Title: Rattus norvegicus Bloc1s2, Biogenesis of lysosome-related organelles complex-1 subunit 2

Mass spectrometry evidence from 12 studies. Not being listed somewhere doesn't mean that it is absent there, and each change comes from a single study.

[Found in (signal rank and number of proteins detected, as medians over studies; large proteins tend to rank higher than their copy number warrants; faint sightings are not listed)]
glomerulus [rank 1700 of 6200 (1 study)]
kidney tubules [rank 1900 of 5900 (1 study)]
PC12 cells [rank 1700 of 3900 (1 study)]
bone marrow mesenchymal stromal cells [rank 2900 of 7300 (1 study)]
testis [rank 2500 of 5600 (1 study)]
kidney [rank 2900 of 7300 (3 studies, 2400 to 3300)]
INS-1 832/13 cells [rank 2200 of 3200 (1 study)]
lung [rank 3300 of 5100 (1 study)]
hippocampus [rank 4300 of 8500 (2 studies, 4100 to 4600)]
heart [rank 4300 of 6700 (1 study)]
neurointermediate lobe of pituitary [rank 4700 of 6800 (1 study)]

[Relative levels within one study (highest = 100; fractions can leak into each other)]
fractions of INS-1E cells: cytoplasm 100, nucleus 29, membranes 18, whole 15

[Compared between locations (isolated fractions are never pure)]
cytoplasm vs total lysate, in Rattus norvegicus INS-1E cells: 4× higher (n=3)